Title: Plasma membrane-enriched proteome of human NLF neuroblastoma cells [1-206 of 4337]

NLF is a human neuroblastoma cell line derived from a childhood cancer of the developing sympathetic nervous system. Plasma membrane proteins were enriched by sucrose density-gradient ultracentrifugation and measured by label-free mass spectrometry. The aim was to catalogue surface proteins as candidate immunotherapy targets.

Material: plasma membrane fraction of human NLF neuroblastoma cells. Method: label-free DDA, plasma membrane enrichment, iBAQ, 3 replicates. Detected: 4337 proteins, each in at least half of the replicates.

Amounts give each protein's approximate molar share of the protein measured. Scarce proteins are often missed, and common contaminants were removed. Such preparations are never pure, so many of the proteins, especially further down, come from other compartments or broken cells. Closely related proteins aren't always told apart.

rank,gene,protein name,amount (%),detected in,annotated in
1,ACTG1,"Actin, cytoplasmic 2",2.9,3/3,cytoplasm and cytoskeleton
2,H2AC7/H2AC14/H2AC12/…,Histone H2A type 1-D,2.2,3/3,nucleus and chromosome
3,H4C1,Histone H4,2.1,3/3,nucleus and chromosome
4,H2BC14/H2BC15/H2BC9/…,Histone H2B type 1-M,1.2,3/3,nucleus and chromosome
5,GNB1,Guanine nucleotide-binding protein G(I)/G(S)/G(T) subunit beta-1,0.96,3/3,
6,TUBA1B,Tubulin alpha-1B chain,0.92,3/3,cytoplasm and cytoskeleton
7,CFL1,Cofilin-1,0.88,3/3,nucleus and cytoplasm
8,H3C1/H3-4,Histone H3.1,0.85,3/3,nucleus and chromosome
9,GAPDH,Glyceraldehyde-3-phosphate dehydrogenase,0.83,3/3,cytoplasm and cytosol
10,TUBB2B,Tubulin beta-2B chain,0.79,3/3,cytoplasm and cytoskeleton
11,GNG12,Guanine nucleotide-binding protein G(I)/G(S)/G(O) subunit gamma-12,0.72,3/3,cell membrane
12,PPIB,Peptidyl-prolyl cis-trans isomerase B,0.72,3/3,virion and endoplasmic reticulum
13,PPIA,Peptidyl-prolyl cis-trans isomerase A,0.68,3/3,cytoplasm and secreted
14,YWHAE,14-3-3 protein epsilon,0.59,3/3,nucleus and cytoplasm
15,YWHAZ,14-3-3 protein zeta/delta,0.58,3/3,cytoplasm and melanosome
16,GNAI2,Guanine nucleotide-binding protein G(i) subunit alpha-2,0.57,3/3,cytoplasm and cytoskeleton
17,GAP43,Neuromodulin,0.56,3/3,cell membrane and cell projection
18,CANX,Calnexin,0.51,3/3,endoplasmic reticulum and mitochondrion
19,CALM3/CALM2/CALM1,Calmodulin-3,0.5,3/3,cytoplasm and cytoskeleton
20,HSPA5,Endoplasmic reticulum chaperone BiP,0.49,3/3,endoplasmic reticulum and melanosome
21,HSP90AB1,Heat shock protein HSP 90-beta,0.48,3/3,cytoplasm and melanosome
22,LAMTOR5,Ragulator complex protein LAMTOR5,0.48,3/3,lysosome and cytoplasm
23,BASP1,Brain acid soluble protein 1,0.48,3/3,cell membrane and cell projection
24,ATP1A1,Sodium/potassium-transporting ATPase subunit alpha-1,0.46,3/3,cell membrane and basolateral cell membrane
25,LGALS1,Galectin-1,0.46,3/3,secreted and extracellular space
26,BSG,Basigin,0.46,3/3,melanosome and cell membrane
27,ATP5F1B,"ATP synthase F(1) complex subunit beta, mitochondrial",0.45,3/3,mitochondrion
28,H1-2,Histone H1.2,0.44,3/3,nucleus and chromosome
29,RAB7A,Ras-related protein Rab-7a,0.42,3/3,cytoplasmic vesicle and phagosome membrane
30,RAC1,Ras-related C3 botulinum toxin substrate 1,0.41,3/3,cell membrane and melanosome
31,PKM,Pyruvate kinase PKM,0.4,3/3,cytoplasm and nucleus
32,PHB1,Prohibitin 1,0.4,3/3,mitochondrion and nucleus
33,NPM1,Nucleophosmin,0.39,3/3,nucleus and nucleolus
34,PDIA3,Protein disulfide-isomerase A3,0.38,3/3,endoplasmic reticulum and melanosome
35,HNRNPA2B1,Heterogeneous nuclear ribonucleoproteins A2/B1,0.38,3/3,nucleus and nucleoplasm
36,RPL22,Large ribosomal subunit protein eL22,0.38,3/3,cytoplasm
37,LAMTOR1,Ragulator complex protein LAMTOR1,0.38,3/3,lysosome and late endosome membrane
38,RALA,Ras-related protein Ral-A,0.37,3/3,cell membrane and cleavage furrow
39,PRKCSH,Glucosidase 2 subunit beta,0.37,3/3,endoplasmic reticulum
40,SCARB2,Lysosome membrane protein 2,0.37,3/3,lysosome
41,ATP1B3,Sodium/potassium-transporting ATPase subunit beta-3,0.37,3/3,apical cell membrane and basolateral cell membrane
42,RAP1B/RAP1BL,Ras-related protein Rap-1b,0.37,3/3,cell membrane and cytoplasm
43,CALU,Calumenin,0.37,3/3,endoplasmic reticulum and Golgi
44,RPLP2,Large ribosomal subunit protein P2,0.36,3/3,
45,PFN1,Profilin-1,0.35,3/3,cytoplasm and cytoskeleton
46,MARCKS,Myristoylated alanine-rich C-kinase substrate,0.34,3/3,cell membrane and cytoplasm
47,LRRC59,Leucine-rich repeat-containing protein 59,0.34,3/3,microsome membrane and endoplasmic reticulum
48,ENO1,Alpha-enolase,0.34,3/3,cytoplasm and cell membrane
49,ALDOA,Fructose-bisphosphate aldolase A,0.33,3/3,cytoplasm and myofibril
50,GNG2,Guanine nucleotide-binding protein G(I)/G(S)/G(O) subunit gamma-2,0.32,3/3,cell membrane
51,CD9,CD9 antigen,0.32,3/3,cell membrane and membrane
52,ACTC1/ACTA1/ACTG2/…,"Actin, alpha cardiac muscle 1",0.32,3/3,cytoplasm and cytoskeleton
53,CD81,CD81 antigen,0.32,3/3,cell membrane and basolateral cell membrane
54,HSPA8,Heat shock cognate 71 kDa protein,0.32,3/3,cytoplasm and melanosome
55,RPL12,Large ribosomal subunit protein uL11,0.32,3/3,cytoplasm
56,RPL23A,Large ribosomal subunit protein uL23,0.3,3/3,cytoplasm and nucleus
57,RPN2,Dolichyl-diphosphooligosaccharide--protein glycosyltransferase subunit 2,0.3,3/3,endoplasmic reticulum
58,RPLP1,Large ribosomal subunit protein P1,0.3,3/3,
59,RPL19,Large ribosomal subunit protein eL19,0.29,3/3,cytoplasm
60,P4HB,Protein disulfide-isomerase,0.29,3/3,endoplasmic reticulum and melanosome
61,PDIA6,Protein disulfide-isomerase A6,0.29,3/3,endoplasmic reticulum and cell membrane
62,HSP90B1,Endoplasmin,0.29,3/3,endoplasmic reticulum and sarcoplasmic reticulum lumen
63,CTNNA1,Catenin alpha-1,0.28,3/3,cytoplasm and cytoskeleton
64,H1-5,Histone H1.5,0.28,3/3,nucleus and chromosome
65,GNG5,Guanine nucleotide-binding protein G(I)/G(S)/G(O) subunit gamma-5,0.28,3/3,cell membrane
66,SLC25A6,ADP/ATP translocase 3,0.28,3/3,mitochondrion and membrane
67,CALR,Calreticulin,0.27,3/3,endoplasmic reticulum and cytoplasm
68,CYB5R3,NADH-cytochrome b5 reductase 3,0.27,3/3,endoplasmic reticulum and mitochondrion
69,RPL30,Large ribosomal subunit protein eL30,0.27,3/3,cytoplasm
70,ITGB1,Integrin beta-1,0.27,3/3,cell membrane and cell projection
71,TMED10,Transmembrane emp24 domain-containing protein 10,0.27,3/3,endoplasmic reticulum and Golgi
72,H3-3A,Histone H3.3,0.27,3/3,nucleus and chromosome
73,RPL18,Large ribosomal subunit protein eL18,0.27,3/3,cytoplasm and cytosol
74,RPL6,Large ribosomal subunit protein eL6,0.27,3/3,cytoplasm and cytosol
75,RAB10,Ras-related protein Rab-10,0.26,3/3,cytoplasmic vesicle membrane and Golgi
76,VIM,Vimentin,0.26,3/3,cytoplasm and cytoskeleton
77,PHB2,Prohibitin-2,0.26,3/3,mitochondrion and cytoplasm
78,LDHB,L-lactate dehydrogenase B chain,0.26,3/3,cytoplasm and mitochondrion
79,DPM3,Dolichol-phosphate mannosyltransferase subunit 3,0.25,3/3,endoplasmic reticulum
80,RPN1,Dolichyl-diphosphooligosaccharide--protein glycosyltransferase subunit 1,0.25,3/3,endoplasmic reticulum and melanosome
81,CD99,CD99 antigen,0.25,3/3,membrane
82,LAMTOR3,Ragulator complex protein LAMTOR3,0.25,3/3,late endosome membrane
83,RPL10,Large ribosomal subunit protein uL16,0.25,3/3,cytoplasm
84,RPL35,Large ribosomal subunit protein uL29,0.24,3/3,cytoplasm
85,RAB6A,Ras-related protein Rab-6A,0.24,3/3,Golgi and cytoplasmic vesicle
86,EEF1A1/EEF1A1P5,Elongation factor 1-alpha 1,0.24,3/3,cytoplasm and nucleus
87,RPS27A/UBB/UBC,Ubiquitin-ribosomal protein eS31 fusion protein,0.24,3/3,cytoplasm and nucleus
88,THY1,Thy-1 membrane glycoprotein,0.23,3/3,cell membrane
89,GNB2,Guanine nucleotide-binding protein G(I)/G(S)/G(T) subunit beta-2,0.23,3/3,cytoplasm and perinuclear region
90,RAB5C,Ras-related protein Rab-5C,0.23,3/3,cell membrane and early endosome membrane
91,MRPL27,Large ribosomal subunit protein bL27m,0.22,2/3,mitochondrion
92,RPL7A,Large ribosomal subunit protein eL8,0.22,3/3,cytoplasm
93,RPL10A,Large ribosomal subunit protein uL1,0.22,3/3,cytoplasm
94,RPL7,Large ribosomal subunit protein uL30,0.22,3/3,cytoplasm
95,CNIH4,Protein cornichon homolog 4,0.22,3/3,membrane and endoplasmic reticulum
96,NME2/NME2P1,Nucleoside diphosphate kinase B,0.22,3/3,cytoplasm and cell projection
97,EEF1A2,Elongation factor 1-alpha 2,0.22,3/3,endoplasmic reticulum
98,RPLP0/RPLP0P6,Large ribosomal subunit protein uL10,0.21,3/3,nucleus and cytoplasm
99,RPL4,Large ribosomal subunit protein uL4,0.21,3/3,cytoplasm
100,TUBB,Tubulin beta chain,0.21,3/3,cytoplasm and cytoskeleton
101,VAPA,Vesicle-associated membrane protein-associated protein A,0.21,3/3,endoplasmic reticulum and cell membrane
102,SLC16A1,Monocarboxylate transporter 1,0.21,3/3,cell membrane and basolateral cell membrane
103,SPCS1,Signal peptidase complex subunit 1,0.21,3/3,endoplasmic reticulum
104,SCAMP3,Secretory carrier-associated membrane protein 3,0.21,3/3,membrane
105,GANAB,Neutral alpha-glucosidase AB,0.21,3/3,endoplasmic reticulum and Golgi
106,GNAI3,Guanine nucleotide-binding protein G(i) subunit alpha-3,0.21,3/3,cytoplasm and cell membrane
107,GNG4,Guanine nucleotide-binding protein G(I)/G(S)/G(O) subunit gamma-4,0.2,3/3,cell membrane
108,MSN,Moesin,0.2,3/3,cell membrane and cytoplasm
109,MPDU1,Mannose-P-dolichol utilization defect 1 protein,0.2,3/3,membrane
110,RPL11,Large ribosomal subunit protein uL5,0.2,3/3,nucleus and nucleolus
111,HSPB1,Heat shock protein beta-1,0.2,3/3,cytoplasm and nucleus
112,FAU,Ubiquitin-like FUBI-ribosomal protein eS30 fusion protein,0.2,3/3,cytoplasm and nucleus
113,PRDX1,Peroxiredoxin-1,0.2,3/3,cytoplasm and melanosome
114,RALB,Ras-related protein Ral-B,0.2,3/3,cell membrane and midbody
115,YWHAQ,14-3-3 protein theta,0.19,3/3,cytoplasm
116,MARCKSL1,MARCKS-related protein,0.19,3/3,cytoplasm and cytoskeleton
117,RPL14,Large ribosomal subunit protein eL14,0.19,3/3,cytoplasm
118,GNAS,Guanine nucleotide-binding protein G(s) subunit alpha isoforms XLas,0.19,3/3,cell membrane and apical cell membrane
119,ARHGDIA,Rho GDP-dissociation inhibitor 1,0.19,3/3,cytoplasm
120,LAMP1,Lysosome-associated membrane glycoprotein 1,0.18,3/3,lysosome and endosome membrane
121,FSCN1,Fascin,0.18,3/3,cytoplasm and cytosol
122,TTYH3,Protein tweety homolog 3,0.18,3/3,cell membrane
123,YWHAG,14-3-3 protein gamma,0.18,3/3,cytoplasm and cytosol
124,RHOA/RHOC,Transforming protein RhoA,0.18,3/3,cell membrane and cytoplasm
125,RAB2A,Ras-related protein Rab-2A,0.18,3/3,endoplasmic reticulum and melanosome
126,VDAC1,Non-selective voltage-gated ion channel VDAC1,0.18,3/3,mitochondrion and cell membrane
127,LDHA,L-lactate dehydrogenase A chain,0.18,3/3,cytoplasm
128,ATP5F1A,"ATP synthase F(1) complex subunit alpha, mitochondrial",0.17,3/3,mitochondrion and cell membrane
129,PDIA4,Protein disulfide-isomerase A4,0.17,3/3,endoplasmic reticulum and melanosome
130,SERPINH1,Serpin H1,0.17,3/3,endoplasmic reticulum
131,HRAS,GTPase HRas,0.17,3/3,cell membrane and Golgi
132,RPL5,Large ribosomal subunit protein uL18,0.17,3/3,cytoplasm and nucleus
133,RPL13,Large ribosomal subunit protein eL13,0.17,3/3,cytoplasm
134,TMED2,Transmembrane emp24 domain-containing protein 2,0.17,3/3,cytoplasmic vesicle membrane and cytoplasmic vesicle
135,RCN1,Reticulocalbin-1,0.16,3/3,endoplasmic reticulum
136,UCHL1,Ubiquitin carboxyl-terminal hydrolase isozyme L1,0.16,3/3,cytoplasm and endoplasmic reticulum
137,ATP5MK,"ATP synthase F(0) complex subunit k, mitochondrial",0.16,3/3,mitochondrion
138,BCAP31,B-cell receptor-associated protein 31,0.16,3/3,endoplasmic reticulum
139,RPL31,Large ribosomal subunit protein eL31,0.16,3/3,cytoplasm
140,HSP90AA1,Heat shock protein HSP 90-alpha,0.16,3/3,nucleus and cytoplasm
141,FLOT1,Flotillin-1,0.16,3/3,cell membrane and endosome
142,VAMP3,Vesicle-associated membrane protein 3,0.15,3/3,early endosome membrane and recycling endosome membrane
143,NDUFA5,NADH dehydrogenase [ubiquinone] 1 alpha subcomplex subunit 5,0.15,3/3,mitochondrion
144,STMN1,Stathmin,0.15,3/3,cytoplasm and cytoskeleton
145,RPL15,Large ribosomal subunit protein eL15,0.15,3/3,cytoplasm
146,RPL8,Large ribosomal subunit protein uL2,0.15,3/3,cytoplasm
147,EEF2,Elongation factor 2,0.15,3/3,cytoplasm and nucleus
148,VDAC2,Non-selective voltage-gated ion channel VDAC2,0.15,3/3,mitochondrion and membrane
149,CDC42,Cell division control protein 42 homolog,0.15,3/3,cell membrane and cytoplasm
150,TUBB4B,Tubulin beta-4B chain,0.15,3/3,cytoplasm and cytoskeleton
151,RPL27,Large ribosomal subunit protein eL27,0.14,3/3,cytoplasm and cytosol
152,SEC22B,Vesicle-trafficking protein SEC22b,0.14,3/3,endoplasmic reticulum and Golgi
153,GNB4,Guanine nucleotide-binding protein subunit beta-4,0.14,3/3,
154,RAB1A,Ras-related protein Rab-1A,0.14,3/3,Golgi and endoplasmic reticulum
155,RAB11A,Ras-related protein Rab-11A,0.14,3/3,cell membrane and endosome membrane
156,SNAP23,Synaptosomal-associated protein 23,0.14,3/3,cell membrane and synapse
157,LMAN2,Vesicular integral-membrane protein VIP36,0.14,3/3,endoplasmic reticulum and Golgi
158,SLC1A5,Neutral amino acid transporter B(0),0.14,3/3,cell membrane and melanosome
159,PSAP,Prosaposin,0.14,3/3,lysosome and secreted
160,JUP,Junction plakoglobin,0.14,3/3,cell junction and adherens junction
161,CTNND1,Catenin delta-1,0.13,3/3,cell junction and adherens junction
162,ARL8B,ADP-ribosylation factor-like protein 8B,0.13,3/3,late endosome membrane and lysosome
163,TECR,Very-long-chain enoyl-CoA reductase,0.13,3/3,endoplasmic reticulum
164,DDOST,Dolichyl-diphosphooligosaccharide--protein glycosyltransferase 48 kDa subunit,0.13,3/3,endoplasmic reticulum
165,PPP1CA,Serine/threonine-protein phosphatase PP1-alpha catalytic subunit,0.13,3/3,cytoplasm and nucleus
166,RAB14,Ras-related protein Rab-14,0.13,3/3,recycling endosome and early endosome membrane
167,TPM4,Tropomyosin alpha-4 chain,0.13,3/3,cytoplasm and cytoskeleton
168,MYL12A/MYL12B/MYL9,Myosin regulatory light chain 12A,0.13,3/3,
169,TM9SF3,Transmembrane 9 superfamily member 3,0.13,3/3,membrane
170,SSR3,Translocon-associated protein subunit gamma,0.13,3/3,endoplasmic reticulum
171,HACD3,Very-long-chain (3R)-3-hydroxyacyl-CoA dehydratase 3,0.13,3/3,endoplasmic reticulum
172,DNAJC5,DnaJ homolog subfamily C member 5,0.13,3/3,cytoplasm and cytosol
173,GSTP1,Glutathione S-transferase P,0.13,3/3,cytoplasm and mitochondrion
174,RPL24,Large ribosomal subunit protein eL24,0.13,3/3,cytoplasm
175,RHOG,Rho-related GTP-binding protein RhoG,0.13,3/3,cell membrane
176,RPL23,Large ribosomal subunit protein uL14,0.13,3/3,cytoplasm
177,RPL29,Large ribosomal subunit protein eL29,0.13,3/3,cytoplasm
178,TMED9,Transmembrane emp24 domain-containing protein 9,0.13,3/3,endoplasmic reticulum and Golgi
179,SSR4,Translocon-associated protein subunit delta,0.13,3/3,endoplasmic reticulum
180,RPS14,Small ribosomal subunit protein uS11,0.13,3/3,cytoplasm and nucleus
181,ATP5PF,"ATP synthase peripheral stalk subunit F6, mitochondrial",0.12,3/3,mitochondrion
182,PHGDH,D-3-phosphoglycerate dehydrogenase,0.12,3/3,
183,IER3IP1,Immediate early response 3-interacting protein 1,0.12,3/3,endoplasmic reticulum
184,RPL18A,Large ribosomal subunit protein eL20,0.12,3/3,cytoplasm
185,ATP6V0D1,V-type proton ATPase subunit d 1,0.12,3/3,membrane and lysosome
186,GNAQ,Guanine nucleotide-binding protein G(q) subunit alpha,0.12,3/3,cell membrane and Golgi
187,RAB2B,Ras-related protein Rab-2B,0.12,3/3,cell membrane and endoplasmic reticulum
188,FLOT2,Flotillin-2,0.12,3/3,cell membrane and membrane
189,RPL27A,Large ribosomal subunit protein uL15,0.12,3/3,cytoplasm
190,RPS13,Small ribosomal subunit protein uS15,0.12,3/3,cytoplasm and nucleus
191,SEC61B,Protein transport protein Sec61 subunit beta,0.12,3/3,endoplasmic reticulum
192,CTNNB1,Catenin beta-1,0.12,3/3,cytoplasm and nucleus
193,ATP5MF,"ATP synthase F(0) complex subunit f, mitochondrial",0.12,3/3,mitochondrion
194,DAD1,Dolichyl-diphosphooligosaccharide--protein glycosyltransferase subunit DAD1,0.12,3/3,endoplasmic reticulum
195,RPS8,Small ribosomal subunit protein eS8,0.12,3/3,cytoplasm and membrane
196,PRDX2,Peroxiredoxin-2,0.12,3/3,cytoplasm
197,RPL17,Large ribosomal subunit protein uL22,0.12,3/3,cytoplasm
198,GFRA2,GDNF family receptor alpha-2,0.12,3/3,cell membrane
199,RPS7,Small ribosomal subunit protein eS7,0.11,3/3,cytoplasm and cytoskeleton
200,LAMTOR2,Ragulator complex protein LAMTOR2,0.11,3/3,late endosome membrane and lysosome
201,MGST2,Microsomal glutathione S-transferase 2,0.11,3/3,endoplasmic reticulum and microsome membrane
202,TMEM205,Transmembrane protein 205,0.11,3/3,membrane
203,RTN4,Reticulon-4,0.11,3/3,endoplasmic reticulum and cell membrane
204,ATP2A2,Sarcoplasmic/endoplasmic reticulum calcium ATPase 2,0.11,3/3,endoplasmic reticulum and sarcoplasmic reticulum membrane
205,SEPTIN2,Septin-2,0.11,3/3,cytoplasm and cytoskeleton
206,PTRH2,"Peptidyl-tRNA hydrolase 2, mitochondrial",0.11,3/3,mitochondrion

Histones are among the most abundant proteins, indicating nuclear carryover into the enriched fraction. Membrane-associated neuronal proteins GAP43, BASP1 and MARCKS rank high, along with G-protein subunits, Na/K-ATPase subunits, basigin and CD9.